== Mus musculus Dcaf15, DDB1- and CUL4-associated factor 15 [Q6PFH3] ==

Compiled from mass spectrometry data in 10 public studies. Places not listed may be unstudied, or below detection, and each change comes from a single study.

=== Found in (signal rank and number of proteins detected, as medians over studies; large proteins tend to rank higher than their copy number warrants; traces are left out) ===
• activated CD4+ T cells  rank 2600 of 4800 (1 study)
• CGR8 cells  rank 3200 of 6000 (1 study)
• CD8+ T cells  rank 4500 of 7900 (1 study)
• MH22a cells  rank 4200 of 6300 (1 study)

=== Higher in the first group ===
• CD3/CD28 activation for 24 h vs non-stimulated, empty vector, in primary CD4+ T cells from mice transduced with an empty vector: 1.8× (n=4)
• CD3/CD28 activation for 48 h vs non-stimulated, empty vector, in primary CD4+ T cells from mice transduced with an empty vector: 1.7× (n=4)
• 24 h of epiblast-like cell induction vs untreated, in mouse embryonic stem cells (E14TG2a) differentiated towards epiblast-like cells: 1.9× (n=4)
• 48 h of epiblast-like cell induction vs untreated, in mouse embryonic stem cells (E14TG2a) differentiated towards epiblast-like cells: 1.7× (n=4)
• early pachytene vs zygotene spermatocytes, in sorted male germ cells from mouse testis: 2.6× (n=3)

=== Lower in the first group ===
• rapamycin vs no rapamycin, both with anti-IgM + anti-CD40 + IL-4, in primary B cells from mouse lymph nodes, activated in culture: 3.6× (n=3)
• 200 nM halofuginone (5 h) vs untreated, in eIF2α S/S cells, in mouse embryonic fibroblasts with wild-type eIF2α (S/S): 2.3× (n=2)
• 200 nM halofuginone (5 h) vs untreated, in eIF2α A/A cells, in mouse embryonic fibroblasts with non-phosphorylatable eIF2α (S51A, A/A): 1.5× (n=2)
• LPS vs untreated, in ROSA control knockout cells, in RAW264.7-Dox-Cas9 mouse macrophage cells with Cas9 induced by doxycycline: 1.7× (n=3)